## Bag1 – BAG family molecular chaperone regulator 1 in Rattus norvegicus

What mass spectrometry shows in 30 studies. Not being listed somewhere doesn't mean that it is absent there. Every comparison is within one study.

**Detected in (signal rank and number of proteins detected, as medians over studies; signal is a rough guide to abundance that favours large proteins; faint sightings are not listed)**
submandibular gland [#1200 of 4700 (1 study)]
spermatids [#1300 of 4200 (1 study)]
testis [#1100 of 2900 (3 studies, 940 to 1800)]
spermatocytes [#1400 of 4300 (1 study)]
lung [#2000 of 6400 (2 studies, 1600 to 2300)]
bone marrow mesenchymal stromal cells [#2300 of 7300 (1 study)]
spleen [#1500 of 2600 (1 study)]
neurointermediate lobe of pituitary [#2700 of 7400 (2 studies, 1900 to 3500)]
cardiomyocytes [#2000 of 4000 (3 studies, 1400 to 2200)]
heart left ventricle [#1900 of 3400 (1 study)]
INS-1 832/13 cells [#1900 of 3200 (1 study)]
Sertoli cells [#2300 of 4400 (1 study)]
NR8383 cells [#2800 of 6000 (1 study)]
cultured neuronal cells [#2900 of 6300 (1 study)]
heart primordium [#3200 of 7200 (1 study)]
heart [#2600 of 4600 (3 studies, 2300 to 4300)]
kidney tubules [#2900 of 5900 (1 study)]
kidney [#3300 of 7300 (3 studies, 2000 to 4000)]
primitive heart tube [#3300 of 7100 (1 study)]
right atrium [#2900 of 5700 (1 study)]
PC12 cells [#2400 of 3900 (1 study)]
left atrium [#3000 of 5600 (1 study)]
liver [#3000 of 5200 (2 studies, 1600 to 4300)]
left ventricle [#3100 of 5400 (1 study)]
right ventricle [#3100 of 5300 (1 study)]
INS-1 cells [#3300 of 5000 (1 study)]
glomerulus [#3600 of 6200 (1 study)]
hippocampus [#4500 of 7300 (2 studies, 3800 to 5200)]
INS-1E cells [#6900 of 10000 (1 study)]

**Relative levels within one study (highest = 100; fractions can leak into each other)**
testis 100, spleen 33, lung 28, heart 19, down to brain 6
testis 100, lung 29, kidney 20

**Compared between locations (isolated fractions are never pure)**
cytoplasm vs total lysate [Rattus norvegicus INS-1E cells]: 2.3x higher (n=3)
testis vs liver, both fresh frozen [Rattus norvegicus]: 4.1x higher (n=4)
testis vs kidney [Rattus norvegicus]: 5x higher (n=4)